Title: TGGT1_232300 40S ribosomal protein S3, Toxoplasma gondii

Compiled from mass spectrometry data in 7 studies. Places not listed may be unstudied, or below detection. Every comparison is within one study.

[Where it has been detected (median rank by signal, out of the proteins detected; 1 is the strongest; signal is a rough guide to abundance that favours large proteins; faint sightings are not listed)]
tachyzoites; rank 100 of 4400 (3 studies, 79 to 330)
cultured cells; rank 130 of 2600 (1 study)

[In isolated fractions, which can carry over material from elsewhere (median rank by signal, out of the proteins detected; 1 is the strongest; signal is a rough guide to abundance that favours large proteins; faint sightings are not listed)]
tachyzoites, cytoskeleton; rank 36 of 980 (1 study)
tachyzoites, exosomes; rank 21 of 320 (1 study)
tachyzoites, ectosomes; rank 42 of 230 (1 study)

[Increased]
Toxoplasma gondii infection vs uninfected, in cultured human cells: 100x (n=6)

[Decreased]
iron depletion (deferoxamine) vs control, in Toxoplasma gondii GT1 tachyzoites purified from infected human foreskin fibroblast cultures: 1.6x (n=3)